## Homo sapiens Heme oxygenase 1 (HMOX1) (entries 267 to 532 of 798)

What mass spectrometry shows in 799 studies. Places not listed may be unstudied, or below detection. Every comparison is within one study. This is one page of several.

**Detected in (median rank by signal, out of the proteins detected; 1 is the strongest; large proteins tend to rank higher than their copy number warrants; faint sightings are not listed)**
adrenal gland  #2900 of 6900 (2 studies, 2700 to 3200)
H1299 cells  #3100 of 7500 (2 studies, 2800 to 3300)
bronchial epithelial cells (Homo sapiens with Severe acute respiratory syndrome coronavirus 2)  #2600 of 5400 (1 study)
DLD-1 cells  #3400 of 8900 (3 studies, 2900 to 4600)
paraganglioma  #2100 of 3500 (1 study)
U251 cells  #2600 of 5400 (3 studies, 2100 to 4900)
SCC13 cells  #2400 of 4400 (1 study)
HMEC-1 cells  #2100 of 3300 (1 study)
NB4 cells  #2500 of 4900 (2 studies, 1200 to 3900)
embryonic stem cells  #3000 of 7100 (6 studies, 1400 to 4000)
Burkitt lymphoma tumor  #2500 of 4900 (1 study)
astrocytes  #2500 of 4800 (2 studies, 1800 to 3200)
rectal cancer  #2300 of 4000 (1 study)
skeletal muscle  #2400 of 4400 (2 studies, 2100 to 2800)
osteosarcoma cells  #3100 of 7100 (1 study)
iPSC-derived cardiomyocyte differentiation culture  #2400 of 4400 (1 study)
H4 cells  #2600 of 5100 (1 study)
astrocytes (Homo sapiens with Severe acute respiratory syndrome coronavirus 2)  #2800 of 5600 (1 study)
synovial membrane  #3100 of 7000 (1 study)
MEL202 R625G-DEG cells  #3300 of 7900 (1 study)
AML cells  #2900 of 6000 (1 study)
HCCLM3 cells  #2900 of 5800 (1 study)
fibroblasts (Homo sapiens with Murine respirovirus)  #3200 of 7300 (1 study)
LNCaP cells  #3300 of 7700 (2 studies, 2600 to 4100)
A673 cells  #3000 of 6300 (1 study)
LPS141 cells  #3500 of 8200 (1 study)
lung tumor  #2900 of 5700 (4 studies, 1800 to 3900)
HPAC cells  #3000 of 6100 (1 study)
soleus muscle  #2600 of 4700 (2 studies, 2400 to 2800)
bronchial epithelial cells (Homo sapiens with Severe acute respiratory syndrome-related coronavirus)  #2800 of 5400 (1 study)
HEK293 cells  #3300 of 7200 (20 studies, middle half 2700 to 4200)
QH cells  #2300 of 3500 (1 study)
SeAx cells  #2300 of 3500 (1 study)
stem cell-derived cerebral organoids  #2900 of 5600 (1 study)
NT2-D1 cells  #2700 of 4800 (1 study)
breast tumor  #2800 of 4900 (3 studies, 1100 to 3200)
mobilized peripheral blood CD34+ cells  #3600 of 8300 (1 study)
BJ-5ta cells  #3200 of 6400 (1 study)
colon mucosa  #2300 of 3300 (3 studies, 2100 to 2300)
testis  #3000 of 5700 (1 study)
BT-20 cells  #3100 of 6000 (2 studies, 2000 to 4100)
HK-2 cells  #2700 of 4600 (2 studies, 2500 to 2900)
U-937 cells  #2800 of 4800 (2 studies, 2300 to 3200)
THP-1 cells (Homo sapiens with Semliki Forest virus)  #2800 of 4900 (1 study)
SKOV3-IP1 cells  #3200 of 6300 (1 study)
Huh7 cells (Homo sapiens with MERS coronavirus)  #3400 of 6900 (1 study)
cancer-associated fibroblasts  #3300 of 6700 (2 studies, 2500 to 4200)
epidermis of skin equivalent  #2500 of 3700 (1 study)
MRC-5 cells (Homo sapiens with Simian adenovirus Y25 with Severe acute respiratory syndrome coronavirus 2)  #3200 of 5900 (1 study)
QBI-293 cells  #3500 of 7000 (1 study)
RPE1 cells  #3000 of 5100 (2 studies, 2600 to 3400)
HMC3 cells  #3800 of 8100 (2 studies, 2800 to 4800)
pancreatic stellate cells  #2800 of 4200 (1 study)
DKFZ-BT66 cells  #3200 of 5700 (1 study)
pericytes (Homo sapiens with Severe acute respiratory syndrome coronavirus 2)  #3500 of 6500 (1 study)
pericytes  #3500 of 6500 (1 study)
hESC-derived organoids  #3700 of 7200 (1 study)
MIA PaCa-2 cells  #3500 of 6400 (4 studies, 2100 to 4000)
Calu-3 cells  #3700 of 7400 (1 study)
brain  #3000 of 4900 (2 studies, 2600 to 3400)
bronchial epithelial cells  #3200 of 5500 (1 study)
hTERT RPE-1 cells  #3900 of 7800 (2 studies, 3200 to 4500)
iPSC-derived retinal pigment epithelium  #3800 of 7600 (1 study)
thyroid gland  #2800 of 4100 (2 studies, 2700 to 2900)
pancreatic duct-like organoids  #2900 of 4200 (1 study)
ML-2 cells  #3400 of 5800 (1 study)
Calu-3 cells (Homo sapiens with Severe acute respiratory syndrome coronavirus 2)  #3800 of 7400 (1 study)
TIG-3 cells  #3600 of 6700 (1 study)
iPSC-derived neurons  #3500 of 6300 (2 studies, 2400 to 4600)
pericytes (Homo sapiens with Human immunodeficiency virus 1 with Severe acute respiratory syndrome coronavirus 2)  #3600 of 6500 (1 study)
MCF7 cells  #4100 of 8300 (4 studies, 2000 to 5400)
ovarian tumor  #3800 of 7300 (3 studies, 3600 to 4100)
SW480 cells  #3700 of 6800 (2 studies, 3300 to 4100)
colon cancer cells  #3500 of 6100 (1 study)
HCT-15 cells  #3500 of 5900 (2 studies, 3200 to 3700)
HAP1 cells  #3800 of 7200 (8 studies, middle half 3400 to 4500)
prostate cancer cells  #4500 of 9600 (1 study)
iPSC-derived midbrain progenitor cells  #3700 of 6700 (1 study)
EBC-1 cells  #3800 of 7100 (1 study)
iPS cells  #3000 of 4300 (3 studies, 2100 to 3700)
OVCAR-3 cells  #3900 of 7300 (1 study)
colorectal tumor  #3600 of 6100 (3 studies, 2700 to 3900)
BLM cells  #4000 of 7700 (1 study)
liver spheroids  #3600 of 5900 (1 study)
peripheral blood leukemia cells  #3500 of 5600 (3 studies, 3000 to 3900)
cervical squamous cell carcinoma cells  #3700 of 6300 (1 study)
cancer cell lines  #3900 of 6900 (2 studies, 3700 to 4000)
CaOV3 cells  #3400 of 5000 (1 study)
A375 cells  #4100 of 7400 (6 studies, 3400 to 5200)
embryoid bodies  #4100 of 7200 (1 study)
SaOS-2 cells  #4000 of 7000 (1 study)
GP2d cells  #3900 of 6700 (1 study)
1BR3-hTERT cells  #4200 of 7400 (1 study)
keratinocytes  #3400 of 4900 (1 study)
HMy2.C1R cells  #4300 of 7700 (1 study)
mammary xenograft tumor (Homo sapiens with Mus musculus)  #4400 of 8100 (1 study)
luminal progenitor cells  #3700 of 5800 (1 study)
pancreas  #3900 of 6400 (2 studies, 3500 to 4400)
MEG-01 cells  #4200 of 7400 (1 study)
KBM-7 cells  #4300 of 7500 (1 study)
MDA-MB-231 cells  #3700 of 5700 (9 studies, middle half 2200 to 4900)
OVCAR-8 cells  #4000 of 6600 (1 study)
LGG275 astrocytoma cells  #3600 of 5300 (1 study)
giant cell tumor of bone cells  #4200 of 7000 (1 study)
Hep3B2.1-7 cells  #4100 of 6600 (1 study)
PNT1A cells  #3700 of 5300 (1 study)
iPSC-derived astrocytes (Homo sapiens with JC polyomavirus)  #4400 of 7600 (1 study)
gastric cancer cell lines  #4400 of 7500 (1 study)
A-498 cells  #4400 of 7400 (1 study)
pancreatic tumor  #4700 of 8200 (2 studies, 4600 to 4800)
PC-3 cells  #4500 of 7600 (3 studies, 2900 to 6100)
myocardium  #4000 of 6000 (1 study)
iPSC-derived cardiomyocytes  #4900 of 8800 (2 studies, 4400 to 5400)
transplanted colon organoids  #4300 of 6700 (1 study)
SNU-423 cells  #4300 of 6600 (1 study)
OCI-Ly1 cells  #4700 of 7900 (1 study)
medulloblastoma  #4500 of 7200 (1 study)
MCF10A cells  #4400 of 6800 (2 studies, 4300 to 4500)
NB1 cells  #4900 of 8300 (2 studies, 4200 to 5500)
HFFF2 cells  #4400 of 6700 (1 study)
OECM-1 cells  #4400 of 6700 (1 study)
Flp-In 293 cells  #4700 of 7700 (1 study)
OPM-2 cells  #4900 of 8100 (1 study)
T-REx-293 cells  #5100 of 8900 (1 study)
MFM223 and MDA-MB-231 cells  #4600 of 6900 (1 study)
SK-MEL-147 cells  #5000 of 8000 (1 study)
induced neurons  #4900 of 7600 (3 studies, 3700 to 5200)
iPSC-derived endothelial cells  #4600 of 6700 (1 study)
HT-29 cells  #5100 of 8300 (4 studies, 2400 to 6400)
CD34+ hematopoietic stem/progenitor cells  #4700 of 7000 (1 study)
white matter  #4700 of 6900 (1 study)
A431 cells  #5200 of 8000 (2 studies, 5100 to 5400)
lentoid bodies  #5500 of 8700 (1 study)
D283 Med cells  #5900 of 9600 (1 study)
RC-K8 cells  #5400 of 7800 (1 study)
LS180 cells  #6600 of 11000 (1 study)
NCI-H660 cells  #6500 of 9500 (1 study)

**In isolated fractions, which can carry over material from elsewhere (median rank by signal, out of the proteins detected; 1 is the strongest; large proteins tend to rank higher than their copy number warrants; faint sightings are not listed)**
SHEP21N cells, membranes  #17 of 3200 (1 study)
P493-6 cells, membranes  #160 of 2700 (1 study)
A549 cells, early endosomes (Homo sapiens with Influenza A virus)  #460 of 7400 (1 study)
A549 cells, late endosomes (Homo sapiens with Influenza A virus)  #490 of 7200 (1 study)
HEK293T cells, REEP5-positive ER membrane vesicles  #380 of 3700 (1 study)
ARPE-19 cells, late endosomes  #380 of 2400 (1 study)
adipocytes, mitochondria  #360 of 2000 (1 study)
circulating angiogenic cells, culture medium  #270 of 1100 (1 study)
engineered vascular tissue, soluble extract  #770 of 8100 (1 study)
umbilical vein endothelial cells, mitochondria  #470 of 2900 (1 study)
foreskin fibroblasts, cytoplasm  #740 of 5900 (1 study)
dermal fibroblasts, extracellular matrix  #390 of 1400 (1 study)
lung adenocarcinoma cell lines, membranes  #560 of 2200 (1 study)
brain microvascular endothelial cells, extracellular vesicles  #580 of 2200 (2 studies, 450 to 700)
IMR-90 cells, soluble fraction  #1100 of 7100 (1 study)
fibroblasts, mitochondria-enriched membranes  #700 of 3100 (1 study)
neuroblastoma xenograft, plasma membrane  #860 of 4300 (1 study)
BEAS-2B cells, cytoplasm  #980 of 3800 (1 study)
NCI-H358 cells in decellularized lung scaffold, extracellular matrix extract (Homo sapiens with Rattus norvegicus)  #880 of 3000 (1 study)
liver, microsomes  #1100 of 3800 (1 study)
glioblastoma cells, mitochondria-associated membranes  #1800 of 7500 (1 study)
IMR-90 cells, insoluble fraction  #2000 of 7300 (1 study)

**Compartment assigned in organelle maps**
endoplasmic reticulum  MRC-5 cells, fibroblasts, U2OS cells, liver, HEK293 cells, SGBS adipocytes, THP-1 cells, A549 cells

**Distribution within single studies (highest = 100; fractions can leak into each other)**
central nervous system cancer cell lines 100, soft tissue cancer cell lines 73, pleura cancer cell lines 72, liver cancer cell lines 67, down to haematopoietic and lymphoid cancer cell lines 16
hCMEC/D3 cells crude membranes 100, hCMEC/D3 cells plasma membrane 70, HBMEC/ciB cells crude membranes 65, HBMEC/ciB cells plasma membrane 42
BT-549 cells 100, HCC1187 cells 49, HCC70 cells 28, HCC1569 cells 22, down to LCC2 cells 16
BT-20 cells 100, MCF7 cells 45, HCC1143 cells 43, HCC38 cells 42, down to CAL-51 cells 28
BT-549 cells 100, HCC2157 cells 42, HCC1599 cells 41, MDA-MB-468 cells 38, down to SUM185PE cells 30
Kupffer cells 100, liver sinusoidal endothelial cells 21, hepatic stellate cells 16, hepatocytes 16
foreskin fibroblasts 100, induced pluripotent stem cells 44, embryoid bodies 25
RKO cells 100, induced pluripotent stem cells 85, HT-29 cells 53
foreskin fibroblasts 100, embryonic stem cells 50, embryoid bodies 32
embryoid bodies 100, foreskin fibroblasts 95, embryonic stem cells 45
SD-1 cells 100, U-937 cells 14, ML-2 cells 14, THP-1 cells 9, down to SET-2 cells 1
G-361 cells 100, A375 cells 82, RPMI-7951 cells 62, SK-MEL-1 cells 50, down to SH-4 cells 10
CCRF-SB cells 100, COG-LL-394h cells 67, COG-LL-356h cells 57, MN-60 cells 54, down to COG-LL-402h cells 8
foreskin fibroblasts 100, embryonic stem cells 36
HUVEC 100, induced pluripotent stem cells 32, iPSC-derived endothelial cells 9
HEK293T cells 100, SK-N-AS cells 34, CAL-33 cells 13, Jurkat cells 9
RPE1 cells 100, HEK293T cells 51, HCT116 cells 45, U2OS cells 44
PLC/PRF/5 cells 100, HLE cells 97, HuH-6 cells 54, HuH-1 cells 54, down to SNU-182 cells 2
NCI-H2030 cells 100, NCI-H1975 cells 20, LPS141 cells 15, BLM cells 10, down to SK-MEL-2 cells 2
lung cancer cell lines culture medium 100, cancer-associated fibroblasts culture medium 72, colorectal cancer cell lines culture medium 66, pancreatic cancer cell lines culture medium 52
PANC-1 cells 100, HPAC cells 64, MIA PaCa-2 cells 17, Panc 10.05 cells 10, down to AsPC-1 cells 2
A549 cells 100, RKO cells 37, GAMG cells 29, HepG2 cells 19, down to Jurkat cells 1
PLC/PRF/5 cells 100, HLE cells 97, Huh-6 cells 54, HuH-1 cells 54, down to SNU-182 cells 2
NCI-H1437 cells culture medium 100, NCI-H1975 cells culture medium 92, NCI-H23 cells culture medium 12
JHOC-5 cells 100, CaOV3 cells 11, SK-OV-3 cells 10, A2780 cells 7, down to ES-2 cells 4
MOLM-16 cells 100, NOMO-1 cells 40
BT-549 cells 100, MDA-MB-231 cells 1, MCF10A cells 1
fractions of HEK293T cells: REEP5-positive ER membrane vesicles 100, microsomes 13, whole 5
fractions of HEK293T cells: SEC61b-positive ER membrane vesicles 100, microsomes 28, whole 14
fractions of MDA-MB-231 cells: large extracellular vesicles 100, small extracellular vesicles 43, motile vesicles 31, blebbisomes 22

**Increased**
human 22Rv1 prostate cancer cells | PeS-9 (4 µM, 4 h) vs DMSO vehicle | 4.1x (n=3)
human 22Rv1 prostate cancer cells | PeS-9 (4 µM, 48 h) vs DMSO vehicle | quantified only in PeS-9 48 h (n=3)
human A375 melanoma cells | auranofin vs untreated control | 3900x (n=3)
human A375 melanoma cells | A922500 (DGAT1 inhibitor, 72 h) vs untreated | 5x (n=3)
human A375 melanoma cells | BRAF inhibitor-resistant vs sensitive A375 cells | 5.1x (n=3)
human A375 melanoma cells | vemurafenib (24 h) vs untreated | 2.2x (n=3)
human A375 melanoma cells | riboflavin-deficient vs 1 µM riboflavin medium, 96 h | 29x (n=5)
human A375 melanoma cells | riboflavin-deficient vs 1 µM riboflavin medium, 144 h | 22x (n=5)
human A375 melanoma cells | CR-1-31-B (10 nM, 36 h) vs DMSO | 1.7x (n=4)
BRAF-inhibitor-resistant human A375R melanoma cells selected with PLX4032 | CR-1-31-B (10 nM, 36 h) vs DMSO | 2.2x (n=4)
BRAF-inhibitor-resistant human A375R melanoma cells selected with PLX4032 vs human A375 melanoma cells | BRAF-inhibitor-resistant A375R vs parental A375, both DMSO-treated | 1.7x (n=4)
human A549 cells | NS1 G184R vs NS1 G184 virus (S103/I106 background) | 1.6x (n=6)
human A549 cells | NS1 G184R vs NS1 G184 virus (F103/M106 background) | 3.2x (n=6)
human A549 cells | NS1 G184R vs NS1 G184 virus (dsRNA-binding mutant, F103/M106 background) | 6.5x (n=6)
human A549-ACE2 cells | tubercidin vs DMSO, SARS-CoV infected | 1.5x (n=4)
human A549-ACE2 cells | tubercidin vs DMSO, SARS-CoV-2 infected | 1.5x (n=4)
human A673 Ewing sarcoma cells with doxycycline-inducible EWSR1-FLI1 shRNA | doxycycline-induced EWSR1-FLI1 knockdown vs untreated | 1.8x (n=3)
human stem cell-derived lung alveolar type II epithelial cells | nsp15 H235A EndoU mutant vs wild-type SARS-CoV-2 (72 h) | 2.1x (n=3)
human stem cell-derived lung alveolar type II epithelial cells | nsp15 K290A EndoU mutant vs wild-type SARS-CoV-2 (72 h) | 3.5x (n=3)
human acute myeloid leukaemia cells | TGS1 knockdown vs control shRNA | 3.9x (n=3)
amniotic fluid supernatant from human fetal pregnancies | myelomeningocele vs healthy fetuses | 1.5x (n=18)
human ASC/TERT1 adipose-derived mesenchymal stem cells carrying an empty vector | osteogenic induction for 14 days vs growth medium (day 0), mock control cells | 1.6x (n=3)
primary human brain astrocytes cultured from healthy cortical tissue | HIV-1 and SARS-CoV-2 co-infection vs mock | 1.6x (n=3)
human BEAS-2B bronchial epithelial cells | 2.5 µM CdCl2 (24 h) vs untreated | 21x (n=6)
human BEAS-2B bronchial epithelial cells | 5 µM CdCl2 (24 h) vs untreated | 54x (n=6)
primary human brain microvascular endothelial cells cultured in vitro | 100 uM morphine (24 h) vs untreated | 2.3x (n=3)
primary human brain microvascular endothelial cells cultured in vitro | 100 uM morphine (48 h) vs untreated | 3.9x (n=3)
primary normal human bronchial epithelial cells (NHBE) grown in culture | DZNep vs vehicle, SARS-CoV infected | 2.4x (n=6)
primary normal human bronchial epithelial cells (NHBE) grown in culture | DZNep vs vehicle, SARS-CoV-2 infected | 1.8x (n=6)
primary normal human bronchial epithelial cells (NHBE) grown in culture | SARS-CoV-2 infection vs mock, both vehicle-treated | 1.9x (n=6)
human BT-549 breast cancer cells vs human MCF-10A breast epithelial cells | BT-549 triple-negative breast cancer cells vs non-tumorigenic MCF-10A cells | 120x (n=9)
human CHLA-25 Ewing sarcoma cells with doxycycline-inducible EWSR1-ERG shRNA | doxycycline-induced EWSR1-ERG knockdown vs untreated | 4.4x (n=3)
primary human intrahepatic cholangiocytes grown in culture | 3 µM Compound X (18 h) vs DMSO vehicle | 1.6x (n=3)
human colon cancer epithelial cells in culture | PCM554 vs control | 5.2x (n=3)
differentiated epithelial cells of human colon organoids grown in vitro vs stem cells of human colon organoids grown in vitro | differentiated cells vs stem cells | 3.7x (n=3)
primary human coronary artery endothelial cells cultured for 7 days | 1% O2 vs 20% O2 for 7 days | 2.1x (n=5)
cultured human cells | covalent PIN1 inhibitor CL41 vs DMSO | 11x (n=2)
cultured human cells | covalent PIN1 inhibitor CL71 vs DMSO | 4.6x (n=2)
cultured human cells | covalent PIN1 inhibitor CL74 vs DMSO | 3.5x (n=2)
cultured human cells (FamC set) | Torin plus ATR inhibitor vs Torin alone | 2.9x (n=4)
cultured human cells (FamB set) | Torin plus ATR inhibitor vs Torin alone | 3x (n=4)
human cultured cells | cysteine vs untreated | 2.4x (n=3)
human Daoy medulloblastoma cells | LIN28B siRNA vs non-targeting control siRNA | 5x (n=3)
adipocytes differentiated in culture from stromal vascular fraction cells of human subcutaneous adipose tissue | rosiglitazone vs solvent control | 2.8x (n=7)
human EGI-1 extrahepatic cholangiocarcinoma cells | Aurkine 18 (3 h) vs DMF vehicle | 2.8x (n=6)
embryoid bodies differentiated from human HS980 embryonic stem cells vs human HS980 embryonic stem cells | embryoid body differentiation vs undifferentiated stem cells | 2.2x (n=3)
human H9 embryonic stem cells grown on Matrigel after passage on mouse feeder fibroblasts | DAP5 shRNA knockdown vs non-targeting shRNA | 2.5x (n=4)
FACS-sorted erythroid cells from in vitro differentiation of human CD34+ hematopoietic stem and progenitor cells | orthochromatic stage vs polychromatophilic stage | 17x (n=4)
patient-derived GNS166 glioma stem cells cultured as adherent neural stem cell cultures | 5 µM FRB44 vs untreated | 2.3x (n=4)
patient-derived GNS166 glioma stem cells cultured as adherent neural stem cell cultures | 5 µM FRB56 vs untreated | 2.4x (n=4)
parental human NCI-H1299 lung adenocarcinoma cells | CDDO-Me vs untreated | 34x (n=3)
human NCI-H1299 lung adenocarcinoma cells with doxycycline-inducible ZNF746 | CDDO-Me vs untreated, in uninduced ZNF746 line | 29x (n=3)
human NCI-H1299 lung adenocarcinoma cells with doxycycline-inducible ZNF746 | CDDO-Me vs no CDDO-Me, with doxycycline-induced ZNF746 | 11x (n=3)
human HaCaT keratinocytes | high-irradiance red light vs dark control | quantified only in red light (n=4)
human HCC827 lung adenocarcinoma cells | gefitinib-resistant HCC827/GR vs parental HCC827 | 14x (n=3)
human HCCLM3 hepatocellular carcinoma cells | TGFB1 (10 ng/mL, 48 h) vs untreated | 2.7x (n=3)
human HCT116 colorectal carcinoma cells | Melissa officinalis extract (375 µg/ml, 48 h) vs vehicle control | 1.5x (n=3)
human HCT116 colorectal cancer cells | BRG1 knockout after 8 months vs early time point | 1.8x (n=2)
human HCT116 colorectal carcinoma cells | auranofin vs untreated control | 220x (n=3)
human HCT116 cells with auxin-inducible degron-tagged UPF1 | auxin-induced UPF1 depletion (12 h) vs DMSO | 2.1x (n=3)
human HCT116 cells with auxin-inducible degron-tagged UPF1 | auxin-induced UPF1 depletion (15 h) vs DMSO | 2.7x (n=5)
human HCT116 cells with auxin-inducible degron-tagged UPF1 | auxin-induced UPF1 depletion (18 h) vs DMSO | 3.2x (n=5)
human HCT116 cells with auxin-inducible degron-tagged UPF1 | auxin-induced UPF1 depletion (24 h) vs DMSO | 3.8x (n=4)
human HCT116 colorectal cancer cells | CSC-enriched spheroids in serum-free 3D culture vs adherent parental cells in serum-containing medium | 3.9x (n=3)
human HEK293 cells | MRPS27 knockout vs wild type | 1.6x (n=4)
human HEK293 cells | COX6B1 knockout vs wild type | 2x (n=3)
human HEK293 cells | ATP5F1B knockout vs wild type | 3.4x (n=3)
human HEK293 cells | SDHA knockout vs control | 1.9x (n=3)
human HEK293 wild-type cells | hypoxia (1% O2, 1 week) vs normoxia (21% O2) | 1.8x (n=3)
human HEK293T cells | MLN4924 (2 µM, 6 h) vs DMSO | 2.3x (n=3)
human HEK293T cells | MLN4924 (2 µM, 24 h) vs DMSO | 2.4x (n=3)
human HEK293T cells | NDUFA8 knockout vs wild type | 1.5x (n=3)
human HEK293T cells | NDUFAF1 knockout vs wild type | 4.2x (n=3)
human HEK293T cells | NDUFB10 knockout vs wild type | 1.5x (n=3)
human HEK293T cells | NDUFS2 knockout vs wild type | 4.4x (n=3)
human HEK293T cells | TIMMDC1 knockout vs wild type | 1.6x (n=3)